**STK38 (Serine/threonine kinase 38) in Equus caballus**

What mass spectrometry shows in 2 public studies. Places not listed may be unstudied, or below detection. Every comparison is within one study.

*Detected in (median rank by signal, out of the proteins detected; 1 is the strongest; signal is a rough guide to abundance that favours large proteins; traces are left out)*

* common digital extensor tendon — rank 1900 of 3800 (1 study)
* superficial digital flexor tendon — rank 2100 of 4600 (1 study)
* deep digital flexor tendon — rank 2300 of 3900 (1 study)
* myofibroblasts — rank 2200 of 3200 (1 study)